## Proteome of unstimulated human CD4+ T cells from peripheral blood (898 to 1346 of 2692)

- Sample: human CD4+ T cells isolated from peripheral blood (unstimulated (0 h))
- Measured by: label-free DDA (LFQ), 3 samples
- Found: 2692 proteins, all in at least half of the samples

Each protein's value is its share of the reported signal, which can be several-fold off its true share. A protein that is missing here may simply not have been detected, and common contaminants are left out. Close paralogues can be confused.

gene	share (ppm)	found in
SKAP1	110	3/3
RPL18A	110	3/3
MTCH2	110	3/3
ARPC5L	110	3/3
TXNRD1	110	3/3
NDUFA8	110	3/3
EIF6	110	3/3
FEN1	110	3/3
HEBP2	110	3/3
HDAC1	110	3/3
ARHGEF18	100	3/3
MYO18A	100	3/3
TPD52L2	100	3/3
HDDC3	100	3/3
UPF1	100	3/3
SNX2	100	3/3
EIF1/EIF1B	100	3/3
CYCS	100	3/3
GRHPR	100	3/3
CARS1	100	3/3
U2AF1	100	3/3
EIF3L	100	3/3
DCTN2	100	3/3
PAFAH1B2	100	3/3
NUP153	100	3/3
BOLA2	100	3/3
UBQLN1	100	3/3
PRPF6	100	3/3
EDF1	100	3/3
EIF2S2	100	3/3
RPL35A	99	3/3
SERPINB6	99	3/3
EMD	99	3/3
CHMP4A	99	3/3
ACADM	99	3/3
STRAP	98	3/3
CMAS	98	3/3
RAB8A	98	3/3
PPP1R12A	98	3/3
CROCC	98	3/3
CSNK2A1/CSNK2A3	97	3/3
XRN2	97	3/3
GBP2	97	3/3
CHCHD3	97	3/3
CIRBP	96	3/3
PPA2	96	3/3
POLR2B	96	3/3
CHTOP	96	3/3
TPT1	96	3/3
CHMP4B	95	3/3
TTLL12	95	3/3
TARS1	95	3/3
GMPS	95	3/3
GPX1	95	3/3
LSM4	94	3/3
SMARCC2	94	3/3
MTAP	94	3/3
NAMPT	93	3/3
NCKAP1L	93	3/3
DOCK10	93	3/3
METAP2	93	3/3
PDCD10	93	3/3
GLRX	93	3/3
G3BP1	92	3/3
ECHDC1	92	3/3
SUCLG1	92	3/3
EIF3M	91	3/3
TCERG1	91	3/3
NDUFS3	91	3/3
FAM98B	91	3/3
PRPF40A	91	3/3
AKAP13	91	3/3
PITPNB	90	3/3
ATP5MF	90	3/3
ATXN10	90	3/3
SEC24C	90	3/3
DUT	90	3/3
GLRX3	90	3/3
ATP5ME	90	3/3
PDXK	90	3/3
RAB14	90	3/3
SRRM1	89	3/3
UBAP2L	89	3/3
FIP1L1	89	3/3
DDX46	89	3/3
VAPA	89	3/3
DDX24	88	3/3
TOMM22	88	3/3
IST1	88	3/3
FOXM1	88	3/3
USP39	88	3/3
ARF6	88	3/3
SON	87	3/3
SLTM	87	3/3
CD3D	87	3/3
SMU1	86	3/3
PPP1CB	86	3/3
HINT2	86	3/3
TTN	86	3/3
SMAP	86	3/3
LSM3	85	3/3
TOMM70	85	3/3
CD4	85	3/3
QARS1	85	3/3
GLIPR2	84	3/3
NUDT5	84	3/3
NECAP2	84	3/3
USO1	84	3/3
AP2A1	84	3/3
RPLP1	84	2/3
SUPT5H	84	3/3
COX6C	84	3/3
IPO4	83	2/3
SRSF6	83	3/3
PREP	83	3/3
ACAT2	83	3/3
RPA2	83	3/3
EIF3I	83	3/3
CPSF6	83	3/3
DDX18	83	3/3
UBA3	82	3/3
CHORDC1	82	3/3
SPN	82	3/3
SNRNP40	82	3/3
PDCD6	82	3/3
DPP3	82	3/3
PSMD14	81	3/3
EIF3H	81	3/3
RPL32	81	3/3
GATAD2A	81	3/3
UQCRB	81	3/3
TNFAIP8	81	3/3
EEA1	81	3/3
SIN3A	81	3/3
ELF1	80	3/3
SFXN3	80	3/3
PYM1	80	3/3
DDRGK1	80	3/3
RAD23A	80	3/3
MX2	80	3/3
RPIA	80	3/3
PRPS2	80	3/3
NAA15	79	3/3
NUP155	79	3/3
TIAL1	79	3/3
PACS1	79	3/3
RAD50	79	3/3
MYL1/MYL3	79	3/3
NDUFB9	79	3/3
GIMAP5	79	3/3
ADA	79	3/3
NMT1	78	3/3
AKR7A2	78	3/3
NTPCR	78	3/3
CAMK2D	78	3/3
TERF2IP	78	3/3
GTPBP4	78	3/3
RNASET2	78	3/3
MAT2A	77	3/3
KTN1	77	3/3
GSS	77	3/3
FLOT1	77	3/3
PDCD5	77	3/3
NOSIP	76	3/3
PLCG1	76	3/3
CDKN2AIP	76	3/3
RBM12	76	3/3
RNASE3	75	3/3
ZC3H4	75	3/3
PTEN	75	2/3
EIF4G1	75	3/3
TRBC2/TRBC1	74	3/3
LIMD2	74	3/3
PLPBP	74	3/3
MOB1A	74	3/3
PSMC1	74	3/3
SNW1	74	3/3
GIMAP7	73	3/3
DNAJC13	73	3/3
SYNE2	73	3/3
RARS1	73	3/3
SLC25A12	73	3/3
GRK6	73	3/3
DDT/DDTL	73	3/3
NIPSNAP1	73	3/3
ADSS2	72	3/3
OXSR1	72	3/3
SYMPK	72	3/3
CD48	72	3/3
DENR	72	3/3
EHD4	72	3/3
AP2M1	71	3/3
DIABLO	71	3/3
GSPT1	71	3/3
MGST3	71	3/3
SLIRP	71	3/3
STOML2	71	3/3
MKI67	71	2/3
IDH3B	71	3/3
DYNC1I2	71	3/3
PCNA	70	3/3
RAD21	70	3/3
MARS1	70	3/3
RANBP3	70	3/3
KPNA3	70	3/3
CELF2	70	3/3
OPA1	69	3/3
RNPS1	69	3/3
VAMP2	69	3/3
PSMD13	69	3/3
PRPF31	69	3/3
NANS	69	3/3
HIBADH	69	3/3
MYO1F	69	3/3
UCHL3	68	3/3
NAT10	68	3/3
SRSF9	68	3/3
DNAJB1	68	3/3
USP9X	68	3/3
HNRNPH2	68	3/3
SRSF10/SRSF12	68	3/3
CBX5	67	3/3
PTK2B	67	3/3
CAPRIN1	67	3/3
PYCARD	67	3/3
GNPDA1	67	3/3
RAVER1	67	3/3
GNAI3	66	3/3
TKFC	66	3/3
BTF3L4	66	3/3
CD2	66	3/3
ABHD10	66	3/3
VTA1	66	3/3
SUGT1	66	3/3
PPP2R2A	66	3/3
EML3	66	3/3
PRF1	66	2/3
SLC25A1	66	3/3
PCK2	65	3/3
FDPS	65	3/3
OSGEP	65	3/3
CD2AP	65	3/3
DDX47	65	3/3
PDLIM2	65	3/3
ATP6V1A	65	3/3
PTPN11	65	3/3
NHP2	65	3/3
PRMT1	65	3/3
BAG6	65	3/3
PNN	64	3/3
AP1B1	64	3/3
UFL1	64	3/3
EIF5	64	3/3
TMED9	64	3/3
RPL30	64	3/3
PPIL3	63	3/3
SNRPF	63	3/3
SF3B4	63	3/3
PSMD8	63	3/3
ANXA4	63	3/3
DRG1	63	3/3
DYNC1LI1	63	3/3
PCYOX1	63	3/3
VAT1	63	3/3
BCLAF1	62	3/3
RASGRP2	62	3/3
GFUS	62	3/3
COPZ1	62	3/3
ADPRS	62	3/3
MAT2B	62	3/3
MACF1	62	3/3
DCXR	62	3/3
HPRT1	62	2/3
ETHE1	62	3/3
PSMF1	61	3/3
WASF2	61	3/3
SIT1	61	3/3
OSBPL8	61	3/3
PPM1G	61	3/3
TNPO1	61	3/3
EDC4	61	3/3
CHCHD2/CHCHD2P9	61	3/3
COPS3	61	3/3
EPPK1	61	3/3
PGRMC2	61	3/3
GPX4	60	3/3
SLC2A1	60	3/3
ALDH16A1	60	3/3
SKP1	60	3/3
NDUFB10	60	3/3
PFDN2	60	3/3
XPO7	60	3/3
TECR	60	3/3
NUDC	60	3/3
COPS4	60	3/3
MYCBP	60	3/3
PKN1	60	3/3
LMAN2	59	3/3
MLEC	59	3/3
TRAP1	59	3/3
SMARCD2	59	3/3
GLYR1	59	3/3
AP1M1	59	3/3
SUCLA2	59	3/3
NUP98	59	3/3
STAT5B	59	3/3
TMX4	58	3/3
CSRP1	58	3/3
GNL1	58	3/3
MDC1	58	3/3
NUP205	58	3/3
FXN	58	3/3
PAPSS1	58	2/3
VAMP8	58	3/3
DDX19A	58	3/3
CKAP5	58	3/3
EIF3J	58	3/3
SEC61A1/SEC61A2	58	3/3
AP1G1	57	3/3
PPP2CA/PPP2CB	57	3/3
PPM1B	57	3/3
UNC13D	57	3/3
VRK1	57	3/3
SSR1	57	3/3
S100A10	57	3/3
PFAS	57	3/3
SNRPG/SNRPGP15	56	3/3
SGSH	56	3/3
NEK9	56	3/3
SACM1L	56	3/3
MYBBP1A	56	3/3
MYDGF	56	3/3
NAA10	56	3/3
GFPT1	56	3/3
PRPS1	56	3/3
CCAR1	56	3/3
MCTS1	56	3/3
COPE	56	3/3
ICAM3	55	3/3
Q6ZSR9	55	3/3
NSF	55	3/3
SAR1A	55	3/3
EIF2A	55	3/3
DYNLL2	55	3/3
DPY30	55	3/3
THYN1	55	3/3
NUP214	55	3/3
NIBAN1	55	3/3
CUL3	55	3/3
NUP62	55	3/3
SEC61B	54	3/3
CRIP2	54	3/3
LUC7L3	54	3/3
CBX1	54	2/3
MESD	54	3/3
CDKN1B	54	3/3
LETM1	54	3/3
COPS8	54	3/3
LARP1	54	3/3
SKIC8	54	3/3
TEX10	54	3/3
FSIP2	54	3/3
FASN	53	3/3
UBXN1	53	3/3
LAMP1	53	3/3
PLGRKT	53	3/3
UBR4	53	3/3
ADRM1	53	3/3
HSD17B4	53	3/3
SEPTIN11	53	3/3
TMED10	52	3/3
SNRPB2	52	3/3
TSNAX	52	3/3
ZNF512	52	3/3
WDR82	52	3/3
UCHL5	52	3/3
RASSF2	52	3/3
PTBP3	52	3/3
SEC16A	52	3/3
NME2	51	2/3
USP47	51	3/3
OPTN	51	3/3
GIMAP8	51	3/3
NDUFAB1	51	3/3
PRTN3	51	3/3
NAE1	51	3/3
FIS1	51	3/3
NUP133	50	3/3
CNPY2	50	3/3
ATXN2L	50	3/3
EIF3K	50	3/3
DDX23	50	3/3
PDHA1	50	3/3
ACOT13	50	3/3
HDDC2	50	3/3
NAXE	50	3/3
POLR2C	50	3/3
CLPP	50	3/3
MYO9B	50	3/3
HDGFL2	50	3/3
WDR36	50	3/3
TRMT112	50	3/3
NRBP1	50	3/3
WBP11	49	3/3
EML2	49	3/3
ARID1A	49	3/3
ASAH1	49	3/3
EIF4G2	49	3/3
IK	49	3/3
AZU1	49	2/3
LANCL1	49	3/3
STK38	49	3/3
LHPP	49	3/3
SRP54	49	3/3
LUM	49	3/3
ARHGEF6	49	3/3
POLR2A	49	3/3
RAB2A	49	3/3
LSM6	49	3/3
PPIH	48	3/3
PNPT1	48	3/3
EIF2B4	48	3/3
ALDH6A1	48	3/3
VPS13C	48	3/3
PITHD1	48	3/3
CUTA	48	3/3
MOGS	48	3/3
TMED2	48	3/3
QDPR	48	3/3
TSC22D4	48	3/3
ALAD	48	3/3
GNAS	48	3/3
CISD1	48	3/3
SCAMP3	48	3/3
GATAD2B	48	3/3
PAFAH1B3	48	3/3
OGFR	48	3/3
STARD9	48	3/3
CSTF2T	47	3/3
SPCS3	47	3/3
NFATC2	47	3/3
SBDS	47	3/3
AP3B1	47	3/3
BLVRB	47	3/3
ARHGAP9	47	3/3
VAV1	47	3/3
POSTN	47	3/3
GSTM2	47	3/3
PDCD11	47	3/3